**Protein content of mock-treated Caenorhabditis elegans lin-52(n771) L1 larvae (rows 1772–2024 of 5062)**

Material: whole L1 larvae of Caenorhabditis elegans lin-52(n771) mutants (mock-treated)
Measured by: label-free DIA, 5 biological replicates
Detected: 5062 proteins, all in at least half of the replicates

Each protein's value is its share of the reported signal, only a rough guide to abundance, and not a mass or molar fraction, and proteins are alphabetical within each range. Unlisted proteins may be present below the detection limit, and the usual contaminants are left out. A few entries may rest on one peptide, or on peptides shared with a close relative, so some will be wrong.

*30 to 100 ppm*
abhd-3.2 (Protein abhd-3.2)
acl-2 (Putative 1-acyl-sn-glycerol-3-phosphate acyltransferase acl-2)
add-2 (Adducin-related protein 2)
agr-1 (AGRin (Synaptic protein) homolog)
algn-2 (Asparagine Linked Glycosylation (ALG) homolog, Nematode)
apm-1 (AdaPtin, Mu/medium chain (Clathrin associated complex))
aqp-7 (AQuaPorin or aquaglyceroporin related)
ash-2 (Set1/Ash2 histone methyltransferase complex subunit ash-2)
atg-3 (Autophagy-related protein 3)
bet-2 (BET (Two bromodomains) family protein)
bra-2 (BMP Receptor Associated protein family)
C05C8.1 (ATP synthase subunit s, mitochondrial)
C05C8.2 (KRR1 small subunit processome component)
C05D2.8 (DUF3598 domain-containing protein)
C06H2.2 (Phosphatidylcholine transfer protein)
C16C2.4 (BSD domain-containing protein)
C18C4.5 (GRIP domain-containing protein)
C18E9.2 (Translocation protein SEC62)
C23H3.2 (DUF3810 domain-containing protein)
C25F9.4 (SNF2 N-terminal domain-containing protein)
C33A12.3 (UPF0462 protein C4orf33 homolog)
C34C6.4 (Glucose-methanol-choline oxidoreductase N-terminal domain-containing protein)
C44E12.1 (Peptidase M20 dimerisation domain-containing protein)
C50F2.4 (DUF281 domain-containing protein)
cdd-2 (Cytidine deaminase)
CELE_D2063.1 (alcohol dehydrogenase)
CELE_F01D5.1 (ShKT domain-containing protein)
CELE_F09E5.7 (PI31_Prot_N domain-containing protein)
CELE_F11A10.7 (RRM domain-containing protein)
CELE_F14B8.5 (Protein kinase domain-containing protein)
CELE_F16B12.6 (AAA domain-containing protein)
CELE_F18C12.3 (Serum response factor-binding protein 1)
CELE_F20A1.10 (Transcellular chaperone signaling (X)cross tissue)
CELE_F21C10.9 (N-acetyltransferase domain-containing protein)
CELE_F22D6.2 (AN1-type domain-containing protein)
CELE_F25E2.3 (Acyl-CoA thioesterase II)
CELE_F28C6.8 (Phosphatidylglycerophosphatase and protein-tyrosine phosphatase 1)
CELE_F31D4.2 (Sugar phosphate phosphatase)
CELE_F32A5.8 (DeHydrogenases, Short chain)
CELE_F36A2.9 (SGNH_hydro domain-containing protein)
CELE_F40F8.5 (Expressed conserved protein)
CELE_F40G9.17 (26S proteasome non-ATPase regulatory subunit 10)
CELE_F41B4.1 (ZM domain-containing protein)
CELE_F41G3.6 (DUF2013 domain-containing protein)
CELE_F52E4.5 (Fucose-specific lectin)
CELE_F53F4.14 (Replication stress response regulator SDE2)
CELE_F54A3.2 (TOG domain-containing protein)
CELE_F55C10.5 (Protein phosphatase 1 regulatory subunit 14B)
CELE_F58A6.1 (Delta(3,5)-Delta(2,4)-dienoyl-CoA isomerase, mitochondrial)
CELE_F58B3.6 (Interferon-related developmental regulator N-terminal domain-containing protein)
CELE_F59E11.7 (T20D4.11-like domain-containing protein)
CELE_H11E01.3 (Uncharacterized protein)
CELE_H20J04.6 (Transmembrane protein 222)
CELE_H27A22.1 (Glutaminyl-peptide cyclotransferase)
CELE_H28G03.2 (WW domain-binding protein 11)
CELE_H35B03.1 (START domain-containing protein)
CELE_H35B03.2 (Ribonuclease P protein subunit p30)
CELE_H43I07.1 (OPA3-like protein)
CELE_K01A11.2 (protein-histidine N-methyltransferase)
CELE_K01A2.5 (AB hydrolase-1 domain-containing protein)
CELE_K01C8.1 (L-serine deaminase)
CELE_K07A12.4 (Tr-type G domain-containing protein)
CELE_K10C3.5 (Elongation factor-like 1)
CELE_M01B12.4 (Ensconsin)
CELE_M02H5.8 (30S ribosomal protein S15)
CELE_M04B2.4 (FAD-dependent oxidoreductase domain-containing protein 1)
CELE_M05B5.4 (PhosphoLipase A2 Group)
CELE_M142.5 (AD domain-containing protein)
CELE_R03H10.2 (Transmembrane protein)
CELE_R04B5.5 (Sorbitol dehydrogenase)
CELE_R11H6.5 (DZF domain-containing protein)
CELE_R13D11.4 (aralkylamine N-acetyltransferase)
CELE_R53.5 (Peroxiredoxin-like 2A)
CELE_T01B7.5 (Sas10 C-terminal domain-containing protein)
CELE_T01D3.6 (IgGFc-binding protein-like)
CELE_T03D8.6 (Gamma-glutamyltranspeptidase 1)
CELE_T04F3.1 (Aminotransferase class I/classII large domain-containing protein)
CELE_T04G9.4 (L-aminoadipate-semialdehyde dehydrogenase-phosphopantetheinyl transferase)
CELE_T05F1.2 (F-box associated domain-containing protein)
CELE_T06D8.9 (Store-operated calcium entry-associated regulatory factor)
CELE_T07A9.10 (Syntaxin-binding protein 1)
CELE_T07F8.4 (ELM2 domain-containing protein)
CELE_T10B5.7 (Fungal lipase-type domain-containing protein)
CELE_T10F2.2 (Mitochondrial ornithine transporter 1)
CELE_T10F2.5 (Trafficking protein particle complex subunit 2-like protein)
CELE_T11G6.8 (Pre-mRNA-splicing factor RBM22)
CELE_T13C2.6 (EGF-like domain-containing protein)
CELE_T16G1.5 (CHK kinase-like domain-containing protein)
CELE_T19D12.1 (VWFA domain-containing protein)
CELE_T20D3.6 (HIG1 domain-containing protein)
CELE_T20F5.6 (RING-type domain-containing protein)
CELE_T23G11.4 (Hepatocellular carcinoma-associated antigen 59)
CELE_T23G7.3 (G-patch domain-containing protein)
CELE_T24A6.20 (YitH/HolE acetyltransferase (GNAT) domain-containing protein)
CELE_T24B8.7 (Ubiquitin carboxyl-terminal hydrolase)
CELE_T28A11.2 (T20D4.11-like domain-containing protein)
CELE_T28F4.5 (Mammalian cell Death Associated Protein related)
CELE_T28H10.3 (legumain)
CELE_W02A11.1 (tRNA (adenine(58)-N(1))-methyltransferase catalytic subunit TRMT61A)
CELE_W02D3.12 (Succinate dehydrogenase assembly factor 4, mitochondrial)
CELE_W09D10.4 (Protein phosphatase)
CELE_Y105E8A.2 (Endoplasmic reticulum lectin 1)
CELE_Y119D3B.12 (LUC7 related splicing factor homolog)
CELE_Y37A1B.5 (Methanethiol oxidase)
CELE_Y37D8A.16 (MARVEL domain-containing protein)
CELE_Y39A3CL.1 (Minor tail protein)
CELE_Y39B6A.3 (Iron-sulfur cluster assembly 1 homolog, mitochondrial)
CELE_Y39B6A.36 (General transcription factor IIF subunit 2)
CELE_Y39G10AR.9 (WD_REPEATS_REGION domain-containing protein)
CELE_Y43B11AR.1 (MS Related Protein)
CELE_Y48G1A.4 (Nucleolar protein 14)
CELE_Y49E10.16 (Fungal lipase-type domain-containing protein)
CELE_Y53C12A.10 (tRNA-uridine aminocarboxypropyltransferase 1)
CELE_Y54E10BR.4 (RNA-binding protein NOB1)
CELE_Y54G11A.9 (FeS cluster biogenesis domain-containing protein)
CELE_Y57E12AL.6 (Uncharacterized protein)
CELE_Y62E10A.13 (Phosphoserine phosphatase)
CELE_Y65B4A.8 (Cytidyltransferase-like domain-containing protein)
CELE_Y71H2AM.2 (Phosphatidylinositol-4,5-bisphosphate 4-phosphatase)
CELE_Y71H2AM.20 (Serine/threonine-protein phosphatase 2A activator)
CELE_Y72A10A.1 (F-box domain-containing protein)
CELE_Y73B6BL.27 (CS domain-containing protein)
CELE_Y73E7A.2 (Protein BFR2)
CELE_Y75B8A.25 (RanBD1 domain-containing protein)
CELE_Y7A9A.1 (Gamma-glutamyltranspeptidase 1)
CELE_Y92H12A.5 (tRNA (32-2'-O)-methyltransferase regulator THADA)
CELE_ZC21.3 (Prion-like-(Q/N-rich)-domain-bearing protein)
CELE_ZC374.2 (Fibronectin type-III domain-containing protein)
CELE_ZK1098.11 (Protein NATD1)
CELE_ZK154.1 (Apple domain-containing protein)
CELE_ZK228.3 (YitH/HolE acetyltransferase (GNAT) domain-containing protein)
CELE_ZK228.4 (N-acetyltransferase domain-containing protein)
CELE_ZK792.5 (Nucleolar protein 9)
CELE_ZK899.2 (Acyltransferase 3 domain-containing protein)
CELE_ZK973.11 (Thioredoxin domain-containing protein)
chil-10 (CHItinase-Like)
clec-173 (C-type LECtin)
clec-65 (C-type LECtin)
clec-72 (C-type LECtin)
coh-1 (COHesin family)
coq-3 (Ubiquinone biosynthesis O-methyltransferase, mitochondrial)
cpn-4 (Calponin-homology (CH) domain-containing protein)
csn-6 (COP9 signalosome complex subunit 6)
cst-1 (Serine/threonine-protein kinase cst-1)
daf-14 (Smad-related protein daf-14)
dcp-66 (Transcription factor dcp-66)
dct-17 (DAF-16/FOXO Controlled, germline Tumor affecting)
del-6 (DEgenerin Like)
dhs-14 (DeHydrogenases, Short chain)
dhs-23 (DeHydrogenases, Short chain)
dhs-30 (DeHydrogenases, Short chain)
dnc-4 (DyNactin Complex component)
dnj-9 (DNaJ domain (Prokaryotic heat shock protein))
dod-18 (Downstream Of DAF-16 (Regulated by DAF-16))
drr-1 (Dietary Restriction Response (WT but not eat-2 lifespan increased))
edc-3 (Yeast Enhancer of DeCapping homolog)
egl-8 (1-phosphatidylinositol 4,5-bisphosphate phosphodiesterase beta egl-8)
ehbp-1 (EH (Eps-15-homology) domain Binding Protein family)
eif-2bepsilon (Eukaryotic Initiation Factor)
emc-5 (EMC Endoplasmic Membrane protein Complex (Yeast EMC) homolog)
ergo-1 (Piwi-like protein ergo-1)
F25B5.3 (Putative cytosolic 5'-nucleotidase 3)
far-5 (Fatty Acid/Retinol binding protein)
far-6 (Fatty Acid/Retinol binding protein)
fbl-1 (Fibulin-1)
fkb-4 (Peptidylprolyl isomerase)
frm-4 (FERM domain (Protein4.1-ezrin-radixin-moesin) family)
frm-5.1 (FERM domain (Protein4.1-ezrin-radixin-moesin) family)
gana-1 (GAlactosidase/N-Acetylgalactosaminidase)
gck-1 (Germinal center kinase 1)
gck-4 (Germinal Center Kinase family)
gly-7 (Probable N-acetylgalactosaminyltransferase 7)
gpx-5 (Glutathione peroxidase)
gst-34 (Glutathione S-Transferase)
hmp-2 (Beta-catenin-like protein hmp-2)
K02C4.3 (Probable ubiquitin carboxyl-terminal hydrolase K02C4.3)
kdin-1 (KiDINs220 (Vertebrate scaffold protein) homolog)
klp-7 (Kinesin-like protein)
lact-9 (Beta-LACTamase domain containing)
lect-2 (Leukocyte cell-derived chemotaxin-2 homolog)
lim-8 (LIM domain family)
lin-66 (GATA-type domain-containing protein)
luc-7L (LUC7-related splicing factor homolog)
map-1 (Methionine aminopeptidase)
mbd-2 (Methyl-CpG BinDing protein)
mel-46 (ATP-dependent RNA helicase)
mlst-8 (Mtor (MTOR) associated protein, LST8 homolog)
mpst-3 (MercaptoPyruvate SulfurTransferase homolog)
mrp-2 (ABC-type glutathione-S-conjugate transporter)
mrpl-14 (Mitochondrial Ribosomal Protein, Large)
mrpl-2 (Mitochondrial Ribosomal Protein, Large)
mrpl-20 (Mitochondrial Ribosomal Protein, Large)
mrpl-22 (Mitochondrial Ribosomal Protein, Large)
mrpl-40 (Mitochondrial Ribosomal Protein, Large)
mrps-21 (Mitochondrial Ribosomal Protein, Small)
mtq-2 (MethylTransferase modifying glutamine (Q))
natb-1 (N-terminal AceTyltransferase B (NatB) complex, catalytic subunit, homolog)
npp-2 (Nuclear Pore complex Protein)
npp-3 (Nuclear Pore complex Protein)
nstp-10 (GDP-fucose transporter)
nstp-4 (UDP-N-acetylglucosamine/UDP-N-acetylgalactosamine transporter nstp-4)
nsun-4 (5-cytosine rRNA methyltransferase nsun-4)
ntl-2 (NOT-Like (Yeast CCR4/NOT complex component))
oat-1 (Multispecific organic anion transporter)
ocrl-1 (OCRL (Lowe's oculocerebrorenal syndrome protein) homolog)
pgp-9 (P-GlycoProtein related)
pid-3 (Protein pid-3)
pisy-1 (CDP-diacylglycerol--inositol 3-phosphatidyltransferase)
pnc-1 (Pyrazinamidase and NiCotinamidase)
ppfr-2 (Protein Phosphatase Four Regulatory subunit)
pps-1 (Bifunctional 3'-phosphoadenosine 5'-phosphosulfate synthase pps-1)
ptl-1 (Microtubule-associated protein)
pus-1 (tRNA pseudouridine synthase)
rhr-1 (RH (Rhesus) antigen Related)
row-1 (Relative of Woc homolog)
rpc-11 (DNA-directed RNA polymerase subunit)
rpi-2 (Protein XRP2)
rsr-2 (SRRM2 protein homolog rsr-2)
sco-1 (SCO (Yeast Suppressor of Cytochrome Oxidase deficiency) homolog)
sel-1 (S5 DRBM domain-containing protein)
sipa-1 (SIPA (Vertebrate Signal-Induced Proliferation-Associated) homolog)
sir-2.1 (NAD-dependent protein deacetylase sir-2.1)
skih-2 (SKI (Yeast SuperKIller) Helicase homolog)
smg-6 (Suppressor with Morphological effect on Genitalia)
snfc-5 (SNF chromatin remodeling Complex component)
snx-6 (Sorting NeXin)
srp-6 (Serine or cysteine protease inhibitor)
srp-7 (Serpin domain-containing protein)
srr-4 (Serpentine Receptor, class R)
swan-2 (Seven WD repeats, AN11 family)
swsn-7 (SWI/SNF chromatin remodeling complex subunit swsn-7)
syx-7 (t-SNARE coiled-coil homology domain-containing protein)
taf-5 (Transcription initiation factor TFIID subunit 5)
tag-262 (RNA-binding protein 42)
tag-280 (Transmembrane protein)
tag-343 (RNA polymerase II-associated factor 1 homolog)
tag-53 (Putative protein tag-53)
tba-9 (Tubulin alpha chain)
tin-9.2 (Mitochondrial import inner membrane translocase subunit Tim10B)
trpp-6 (TRansport Protein Particle)
ttr-27 (TransThyretin-Related family domain)
ttr-32 (TransThyretin-Related family domain)
ttr-41 (TransThyretin-Related family domain)
ttr-59 (TransThyretin-Related family domain)
tyms-1 (Thymidylate synthase)
unc-23 (BAG domain-containing protein)
unc-62 (Homeobox protein unc-62)
vha-20 (Vacuolar H ATPase)
vps-24 (Related to yeast Vacuolar Protein Sorting factor)
vps-45 (Related to yeast Vacuolar Protein Sorting factor)
wapl-1 (Wings apart-like protein homolog 1)
wdfy-2 (WD repeat and FYVE domain-containing protein 2)
xpo-3 (EXPOrtin (Nuclear export receptor))